**Proximity partners of human ZNF398 with and without its DUF3669 domain, TurboID in HEK293T cells**

ZNF398 is a KRAB zinc-finger protein containing DUF3669, a domain derived from a fragment of LINE-1 ORF1p that drives trimerization and condensate formation. TurboID, an engineered biotin ligase, was fused to full-length ZNF398 or to a version lacking DUF3669 and expressed in HEK293T cells. After a short biotin pulse, biotinylated neighbours were purified on streptavidin beads and the two constructs were compared.

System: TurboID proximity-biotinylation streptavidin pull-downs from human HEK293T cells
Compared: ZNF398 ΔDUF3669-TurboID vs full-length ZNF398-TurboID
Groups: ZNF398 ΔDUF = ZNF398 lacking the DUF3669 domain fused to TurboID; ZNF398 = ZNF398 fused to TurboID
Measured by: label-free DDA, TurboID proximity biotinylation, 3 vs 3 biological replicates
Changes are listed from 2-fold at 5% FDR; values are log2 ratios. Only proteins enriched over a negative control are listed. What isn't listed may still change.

Of 3215 proteins tested, 3 were higher and 42 lower in “ZNF398 ΔDUF” than in “ZNF398”.

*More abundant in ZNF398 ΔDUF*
RREB1 Ras-responsive element-binding protein 1 [Q92766]; +1.5
CCAR2 Cell cycle and apoptosis regulator protein 2 [Q8N163]; +1.2
BCORL1 BCL-6 corepressor-like protein 1 [Q5H9F3]; +1.2

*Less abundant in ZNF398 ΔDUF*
EIF4ENIF1 Eukaryotic translation initiation factor 4E transporter [Q9NRA8]; -5.1
ZNF282 Zinc finger protein 282 [Q9UDV7]; -4.1
AMOTL1 Angiomotin-like protein 1 [Q8IY63]; -4.0
TNRC6A Trinucleotide repeat-containing gene 6A protein [Q8NDV7]; -3.8
MARF1 Meiosis regulator and mRNA stability factor 1 [Q9Y4F3]; -3.7
KIAA1671 Uncharacterized protein KIAA1671 [Q9BY89]; -3.3
TOP3B DNA topoisomerase 3-beta-1 [O95985]; -3.3
ZCCHC12 Zinc finger CCHC domain-containing protein 12 [Q6PEW1]; -2.5
LZTS2 Leucine zipper putative tumor suppressor 2 [Q9BRK4]; -2.2
NUP214 Nuclear pore complex protein Nup214 [P35658]; -2.2
ATXN2 Ataxin-2 [Q99700]; -2.1
SAV1 Protein salvador homolog 1 [Q9H4B6]; -2.1
STAU1 Double-stranded RNA-binding protein Staufen homolog 1 [O95793]; -2.0
AMOT Angiomotin [Q4VCS5]; -2.0
UPF1 Regulator of nonsense transcripts 1 [Q92900]; -2.0
ZC3HAV1 Zinc finger CCCH-type antiviral protein 1 [Q7Z2W4]; -1.9
CCDC138 Coiled-coil domain-containing protein 138 [Q96M89]; -1.9
HIPK1 Homeodomain-interacting protein kinase 1 [Q86Z02]; -1.9
CCDC77 Coiled-coil domain-containing protein 77 [Q9BR77]; -1.8
TRIP6 Thyroid receptor-interacting protein 6 [Q15654]; -1.8
YTHDC2 3'-5' RNA helicase YTHDC2 [Q9H6S0]; -1.7
USP54 Ubiquitin carboxyl-terminal hydrolase 54 [Q70EL1]; -1.7
PRRC2C Protein PRRC2C [Q9Y520]; -1.6
YTHDF2 YTH domain-containing family protein 2 [Q9Y5A9]; -1.6
YTHDF1 YTH domain-containing family protein 1 [Q9BYJ9]; -1.5
EIF4G2 Eukaryotic translation initiation factor 4 gamma 2 [P78344]; -1.5
UBAP2 Ubiquitin-associated protein 2 [Q5T6F2]; -1.5
KPNA3 Importin subunit alpha-4 [O00505]; -1.4
STK3 Serine/threonine-protein kinase 3 [Q13188]; -1.3
PATL1 Protein PAT1 homolog 1 [Q86TB9]; -1.3
SMG7 Nonsense-mediated mRNA decay factor SMG7 [Q92540]; -1.2
PIAS1 E3 SUMO-protein ligase PIAS1 [O75925]; -1.2
DHX57 Putative ATP-dependent RNA helicase DHX57 [Q6P158]; -1.2
ZNF777 Zinc finger protein 777 [Q9ULD5]; -1.1
SASS6 Spindle assembly abnormal protein 6 homolog [Q6UVJ0]; -1.1
RANBP2 E3 SUMO-protein ligase RanBP2 [P49792]; -1.1
RAD54L2 Helicase ARIP4 [Q9Y4B4]; -1.1
ZNF451 E3 SUMO-protein ligase ZNF451 [Q9Y4E5]; -1.1
ATXN2L Ataxin-2-like protein [Q8WWM7]; -1.1
SPATA2 Spermatogenesis-associated protein 2 [Q9UM82]; -1.0

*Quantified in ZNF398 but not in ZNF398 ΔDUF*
CEP85 Centrosomal protein of 85 kDa [Q6P2H3]; 3/3 replicates
YTHDF3 YTH domain-containing family protein 3 [Q7Z739]; 3/3 replicates

Removing DUF3669 strongly reduces labelling of mRNA-regulatory and P-body proteins such as EIF4ENIF1, TNRC6A, MARF1, UPF1, ATXN2 and the m6A readers YTHDF1 and YTHDF2, with YTHDF3 not detected with the truncated bait. Angiomotins, SAV1 and STK3 of the Hippo pathway are also lost. ZNF282, another KZFP carrying a DUF3669 domain, falls sharply, consistent with the domain mediating contact between related zinc-finger proteins.